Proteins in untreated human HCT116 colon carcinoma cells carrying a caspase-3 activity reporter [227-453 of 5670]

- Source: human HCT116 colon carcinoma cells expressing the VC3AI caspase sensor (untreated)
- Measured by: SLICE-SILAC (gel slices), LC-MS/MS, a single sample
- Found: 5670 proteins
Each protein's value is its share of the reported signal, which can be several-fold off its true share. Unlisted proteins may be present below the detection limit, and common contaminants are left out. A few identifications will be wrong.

- RARS1 (Arginine--tRNA ligase, cytoplasmic): 0.082%
- RPSA (Small ribosomal subunit protein uS2): 0.082%
- RPS19 (Small ribosomal subunit protein eS19): 0.082%
- YWHAB (14-3-3 protein beta/alpha): 0.082%
- RUVBL1 (RuvB-like 1): 0.081%
- PLIN3 (Perilipin-3): 0.081%
- RUVBL2 (RuvB-like 2): 0.081%
- RPS2 (Small ribosomal subunit protein uS5): 0.08%
- RPLP1 (Large ribosomal subunit protein P1): 0.08%
- WDR1 (WD repeat-containing protein 1): 0.08%
- VARS1 (Valine--tRNA ligase): 0.079%
- DDB1 (DNA damage-binding protein 1): 0.079%
- RBMX (RNA-binding motif protein, X chromosome): 0.079%
- PHGDH (D-3-phosphoglycerate dehydrogenase): 0.079%
- LTA4H (Leukotriene A-4 hydrolase): 0.079%
- MDH1 (Malate dehydrogenase, cytoplasmic): 0.079%
- TUBB3 (Tubulin beta-3 chain): 0.078%
- PRMT1 (Protein arginine N-methyltransferase 1): 0.078%
- RPS25 (Small ribosomal subunit protein eS25): 0.078%
- VCL (Vinculin): 0.078%
- RPS17 (Small ribosomal subunit protein eS17): 0.078%
- EIF3B (Eukaryotic translation initiation factor 3 subunit B): 0.077%
- MCM6 (DNA replication licensing factor MCM6): 0.077%
- EIF2S3/EIF2S3B (Eukaryotic translation initiation factor 2 subunit 3): 0.077%
- RPL5 (Large ribosomal subunit protein uL18): 0.077%
- RPL15 (Large ribosomal subunit protein eL15): 0.077%
- SPTBN1 (Spectrin beta chain, non-erythrocytic 1): 0.077%
- PEBP1 (Phosphatidylethanolamine-binding protein 1): 0.076%
- OAT (Ornithine aminotransferase, mitochondrial): 0.076%
- MTAP (S-methyl-5'-thioadenosine phosphorylase): 0.076%
- LGALS3BP (Galectin-3-binding protein): 0.075%
- ATIC (Bifunctional purine biosynthesis protein ATIC): 0.075%
- SPTAN1 (Spectrin alpha chain, non-erythrocytic 1): 0.075%
- C1QBP (Complement component 1 Q subcomponent-binding protein, mitochondrial): 0.075%
- RPL27A (Large ribosomal subunit protein uL15): 0.075%
- SSRP1 (FACT complex subunit SSRP1): 0.075%
- ATP1A1 (Sodium/potassium-transporting ATPase subunit alpha-1): 0.075%
- CAPN1 (Calpain-1 catalytic subunit): 0.074%
- NARS1 (Asparagine--tRNA ligase, cytoplasmic): 0.074%
- RPS15A (Small ribosomal subunit protein uS8): 0.073%
- PSMC2 (26S proteasome regulatory subunit 7): 0.073%
- ACTN1 (Alpha-actinin-1): 0.073%
- CAND1 (Cullin-associated NEDD8-dissociated protein 1): 0.072%
- HYOU1 (Hypoxia up-regulated protein 1): 0.072%
- LMNB2 (Lamin-B2): 0.072%
- DDX3X/DDX3Y (ATP-dependent RNA helicase DDX3X): 0.071%
- RPS6 (Small ribosomal subunit protein eS6): 0.071%
- STRAP (Serine-threonine kinase receptor-associated protein): 0.07%
- RPL28 (Large ribosomal subunit protein eL28): 0.069%
- H2AZ2/H2AZ1 (Histone H2A.V): 0.069%
- MAP4 (Microtubule-associated protein 4): 0.068%
- SLC3A2 (Amino acid transporter heavy chain SLC3A2): 0.068%
- RPL18 (Large ribosomal subunit protein eL18): 0.068%
- RPL13 (Large ribosomal subunit protein eL13): 0.068%
- CTNNA1 (Catenin alpha-1): 0.067%
- DDOST (Dolichyl-diphosphooligosaccharide--protein glycosyltransferase 48 kDa subunit): 0.067%
- PPA1 (Inorganic pyrophosphatase): 0.066%
- KHSRP (Far upstream element-binding protein 2): 0.066%
- DARS1 (Aspartate--tRNA ligase, cytoplasmic): 0.066%
- COPA (Coatomer subunit alpha): 0.066%
- ARHGDIA (Rho GDP-dissociation inhibitor 1): 0.066%
- EFTUD2 (116 kDa U5 small nuclear ribonucleoprotein component): 0.066%
- COPB2 (Coatomer subunit beta'): 0.066%
- COPG1 (Coatomer subunit gamma-1): 0.065%
- COTL1 (Coactosin-like protein): 0.065%
- DHX15 (ATP-dependent RNA helicase DHX15): 0.065%
- MSN (Moesin): 0.065%
- PSMA7 (Proteasome subunit alpha type-7): 0.065%
- USP5 (Ubiquitin carboxyl-terminal hydrolase 5): 0.065%
- SERPINH1 (Serpin H1): 0.065%
- NUDC (Nuclear migration protein nudC): 0.064%
- RPL35A (Large ribosomal subunit protein eL33): 0.064%
- RPL23A (Large ribosomal subunit protein uL23): 0.064%
- SF3B3 (Splicing factor 3B subunit 3): 0.064%
- PDIA6 (Protein disulfide-isomerase A6): 0.064%
- BNIP1 (Vesicle transport protein SEC20): 0.064%
- ABCE1 (ATP-binding cassette sub-family E member 1): 0.064%
- GOT1 (Aspartate aminotransferase, cytoplasmic): 0.064%
- PSMA5 (Proteasome subunit alpha type-5): 0.063%
- PSMD11 (26S proteasome non-ATPase regulatory subunit 11): 0.063%
- S100A4 (Protein S100-A4): 0.063%
- RPN2 (Dolichyl-diphosphooligosaccharide--protein glycosyltransferase subunit 2): 0.063%
- SRSF7 (Serine/arginine-rich splicing factor 7): 0.063%
- KIF5B (Kinesin-1 heavy chain): 0.062%
- GDI2 (Rab GDP dissociation inhibitor beta): 0.062%
- HNRNPA3 (Heterogeneous nuclear ribonucleoprotein A3): 0.062%
- ST13/ST13P4/ST13P5 (Hsc70-interacting protein): 0.061%
- PTMA (Prothymosin alpha): 0.061%
- RAB11B/RAB11A (Ras-related protein Rab-11B): 0.061%
- PRKCSH (Glucosidase 2 subunit beta): 0.061%
- PDCD6IP (Programmed cell death 6-interacting protein): 0.061%
- NUMA1 (Nuclear mitotic apparatus protein 1): 0.06%
- EIF3L (Eukaryotic translation initiation factor 3 subunit L): 0.06%
- HADHA (Trifunctional enzyme subunit alpha, mitochondrial): 0.06%
- RPS26/RPS26P11 (Small ribosomal subunit protein eS26): 0.06%
- RPL13A (Large ribosomal subunit protein uL13): 0.059%
- SND1 (Staphylococcal nuclease domain-containing protein 1): 0.059%
- SUPT16H (FACT complex subunit SPT16): 0.059%
- EEF1B2 (Elongation factor 1-beta): 0.059%
- CROCC (Rootletin): 0.059%
- MIF (Macrophage migration inhibitory factor): 0.059%
- RAB10 (Ras-related protein Rab-10): 0.058%
- CALM3/CALM2/CALM1 (Calmodulin-3): 0.058%
- TALDO1 (Transaldolase): 0.058%
- SRSF1 (Serine/arginine-rich splicing factor 1): 0.058%
- RPL38 (Large ribosomal subunit protein eL38): 0.058%
- PRDX5 (Peroxiredoxin-5, mitochondrial): 0.057%
- RPS14 (Small ribosomal subunit protein uS11): 0.057%
- SUMO2/SUMO4/SUMO3 (Small ubiquitin-related modifier 2): 0.057%
- PSMD3 (26S proteasome non-ATPase regulatory subunit 3): 0.057%
- MYOF (Myoferlin): 0.057%
- PSMA4 (Proteasome subunit alpha type-4): 0.057%
- TXNDC5 (Thioredoxin domain-containing protein 5): 0.056%
- COPB1 (Coatomer subunit beta): 0.056%
- RPL35 (Large ribosomal subunit protein uL29): 0.056%
- XPO1 (Exportin-1): 0.056%
- EIF3E (Eukaryotic translation initiation factor 3 subunit E): 0.055%
- NACA (Nascent polypeptide-associated complex subunit alpha, muscle-specific form): 0.055%
- TNPO1 (Transportin-1): 0.055%
- GOT2 (Aspartate aminotransferase, mitochondrial): 0.055%
- QARS1 (Glutamine--tRNA ligase): 0.055%
- MYL12A/MYL12B (Myosin regulatory light chain 12A): 0.055%
- PARK7 (Parkinson disease protein 7): 0.055%
- RPL22L1 (Ribosomal protein eL22-like): 0.054%
- PYGL (Glycogen phosphorylase, liver form): 0.054%
- NOLC1 (Nucleolar and coiled-body phosphoprotein 1): 0.054%
- AP2B1 (AP-2 complex subunit beta): 0.054%
- SF3B1 (Splicing factor 3B subunit 1): 0.054%
- H3-7 (Histone H3-7): 0.054%
- MYO1C (Unconventional myosin-Ic): 0.054%
- ABHD10 (Palmitoyl-protein thioesterase ABHD10, mitochondrial): 0.054%
- PSMA1 (Proteasome subunit alpha type-1): 0.053%
- NOP56 (Nucleolar protein 56): 0.053%
- RAB1A (Ras-related protein Rab-1A): 0.052%
- NAA15 (N-alpha-acetyltransferase 15, NatA auxiliary subunit): 0.052%
- NONO (Non-POU domain-containing octamer-binding protein): 0.052%
- RPL21 (Large ribosomal subunit protein eL21): 0.052%
- RPL26L1 (Ribosomal protein uL24-like): 0.052%
- EIF6 (Eukaryotic translation initiation factor 6): 0.052%
- CAPNS1 (Calpain small subunit 1): 0.052%
- EIF3C/EIF3CL (Eukaryotic translation initiation factor 3 subunit C): 0.052%
- RPL31 (Large ribosomal subunit protein eL31): 0.052%
- IMMT (MICOS complex subunit MIC60): 0.052%
- SNRPD2 (Small nuclear ribonucleoprotein Sm D2): 0.052%
- ANP32A (Acidic leucine-rich nuclear phosphoprotein 32 family member A): 0.052%
- RPS23 (Small ribosomal subunit protein uS12): 0.051%
- PSAT1 (Phosphoserine aminotransferase): 0.051%
- POTEE/POTEI/POTEF/… (POTE ankyrin domain family member E): 0.051%
- FARSB (Phenylalanine--tRNA ligase beta subunit): 0.051%
- NOP2 (28S rRNA (cytosine(4447)-C(5))-methyltransferase): 0.051%
- IDH1 (Isocitrate dehydrogenase [NADP] cytoplasmic): 0.051%
- FBL (rRNA 2'-O-methyltransferase fibrillarin): 0.051%
- YWHAH (14-3-3 protein eta): 0.051%
- PYGB (Glycogen phosphorylase, brain form): 0.05%
- FUS (RNA-binding protein FUS): 0.05%
- DSTN (Destrin): 0.05%
- NAT10 (RNA cytidine acetyltransferase): 0.05%
- CS (Citrate synthase, mitochondrial): 0.05%
- ATP2A2 (Sarcoplasmic/endoplasmic reticulum calcium ATPase 2): 0.05%
- RCC2 (Protein RCC2): 0.05%
- EIF2S1 (Eukaryotic translation initiation factor 2 subunit 1): 0.05%
- CAPRIN1 (Caprin-1): 0.05%
- ARCN1 (Coatomer subunit delta): 0.049%
- ARF1/ARF3 (ADP-ribosylation factor 1): 0.049%
- ALYREF (THO complex subunit 4): 0.049%
- GMPS (GMP synthase [glutamine-hydrolyzing]): 0.049%
- PSMA6 (Proteasome subunit alpha type-6): 0.049%
- ATP5PO (ATP synthase peripheral stalk subunit OSCP, mitochondrial): 0.049%
- RPL32 (Large ribosomal subunit protein eL32): 0.049%
- PSMC1 (26S proteasome regulatory subunit 4): 0.048%
- RPL34 (Large ribosomal subunit protein eL34): 0.048%
- PUF60 (Poly(U)-binding-splicing factor PUF60): 0.048%
- ACAT1 (Acetyl-CoA acetyltransferase, mitochondrial): 0.048%
- IPO7 (Importin-7): 0.048%
- SSB (Lupus La protein): 0.048%
- RRBP1 (Ribosome-binding protein 1): 0.048%
- FUBP1 (Far upstream element-binding protein 1): 0.048%
- ALDH1A3 (Retinaldehyde dehydrogenase 3): 0.048%
- RPS21 (Small ribosomal subunit protein eS21): 0.048%
- HEATR1 (HEAT repeat-containing protein 1): 0.047%
- JUP (Junction plakoglobin): 0.047%
- TPM4 (Tropomyosin alpha-4 chain): 0.047%
- HSD17B10 (3-hydroxyacyl-CoA dehydrogenase type-2): 0.047%
- SEPTIN9 (Septin-9): 0.047%
- DBN1 (Drebrin): 0.046%
- TPD52L2 (Tumor protein D54): 0.046%
- RPL14 (Large ribosomal subunit protein eL14): 0.046%
- CAV1 (Caveolin-1): 0.046%
- UBE2N/UBE2NL (Ubiquitin-conjugating enzyme E2 N): 0.046%
- NOP58 (Nucleolar protein 58): 0.046%
- VPS35 (Vacuolar protein sorting-associated protein 35): 0.046%
- FLNC (Filamin-C): 0.046%
- CHD4 (Chromodomain-helicase-DNA-binding protein 4): 0.046%
- LARS1 (Leucine--tRNA ligase, cytoplasmic): 0.046%
- RAD23B (UV excision repair protein RAD23 homolog B): 0.045%
- MVP (Major vault protein): 0.045%
- ACTR3 (Actin-related protein 3): 0.045%
- ANXA6 (Annexin A6): 0.045%
- CYB5B (Cytochrome b5 type B): 0.045%
- TPR (Nucleoprotein TPR): 0.045%
- PSMD1 (26S proteasome non-ATPase regulatory subunit 1): 0.045%
- CPNE3 (Copine-3): 0.045%
- CSDE1 (Cold shock domain-containing protein E1): 0.045%
- STMN1 (Stathmin): 0.045%
- HNRNPF (Heterogeneous nuclear ribonucleoprotein F): 0.045%
- GNB1 (Guanine nucleotide-binding protein G(I)/G(S)/G(T) subunit beta-1): 0.045%
- EPCAM (Epithelial cell adhesion molecule): 0.044%
- ERP29 (Endoplasmic reticulum resident protein 29): 0.044%
- HNRNPUL2 (Heterogeneous nuclear ribonucleoprotein U-like protein 2): 0.044%
- SRSF6 (Serine/arginine-rich splicing factor 6): 0.044%
- PRPF19 (Pre-mRNA-processing factor 19): 0.044%
- GFPT1 (Glutamine--fructose-6-phosphate aminotransferase [isomerizing] 1): 0.043%
- CRABP2 (Cellular retinoic acid-binding protein 2): 0.043%
- EIF3D (Eukaryotic translation initiation factor 3 subunit D): 0.043%
- EIF4H (Eukaryotic translation initiation factor 4H): 0.043%
- SLC25A5 (ADP/ATP translocase 2): 0.043%
- NASP (Nuclear autoantigenic sperm protein): 0.043%
- PSMB5 (Proteasome subunit beta type-5): 0.042%
- CAPN2 (Calpain-2 catalytic subunit): 0.042%
- RAB7A (Ras-related protein Rab-7a): 0.042%
- RPA1 (Replication protein A 70 kDa DNA-binding subunit): 0.042%
- GSTO1 (Glutathione S-transferase omega-1): 0.042%
- MARS1 (Methionine--tRNA ligase, cytoplasmic): 0.042%
- HMGB2 (High mobility group protein B2): 0.042%
- RNH1 (Ribonuclease inhibitor): 0.042%
- RPS27 (Small ribosomal subunit protein eS27): 0.041%
- MAT2A (S-adenosylmethionine synthase isoform type-2): 0.041%